## Competition of an Ap3A photoaffinity probe by excess unlabelled analogue in human HEK293T cell lysate

To test which captured proteins bind the Ap3A part of a photoaffinity probe specifically, HEK293T lysate was pre-incubated with a 100-fold excess of an unlabelled, non-hydrolysable Ap3A analogue before the probe was added. The probe carries a diazirine crosslinker and a desthiobiotin tag and was photo-crosslinked with UV and captured on streptavidin. Proteins whose capture falls when the competitor is present are likely to bind at a saturable Ap3A site.

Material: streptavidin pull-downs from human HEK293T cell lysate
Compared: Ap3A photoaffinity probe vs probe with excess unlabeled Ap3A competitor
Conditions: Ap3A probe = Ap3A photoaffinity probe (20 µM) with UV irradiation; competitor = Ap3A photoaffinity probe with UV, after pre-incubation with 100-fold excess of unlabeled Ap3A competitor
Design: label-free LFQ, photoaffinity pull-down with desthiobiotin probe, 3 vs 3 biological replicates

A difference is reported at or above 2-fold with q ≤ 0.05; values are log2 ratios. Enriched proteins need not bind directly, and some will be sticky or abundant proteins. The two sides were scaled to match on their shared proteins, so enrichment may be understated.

Of 663 proteins tested, 1 was enriched.

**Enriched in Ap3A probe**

| gene | log2 fold change | same direction in |
| --- | --- | --- |
| GALK1 | +4.3 | 3/3 |

Galactokinase (GALK1), an ATP-dependent sugar kinase, is captured more strongly without the competitor than with it.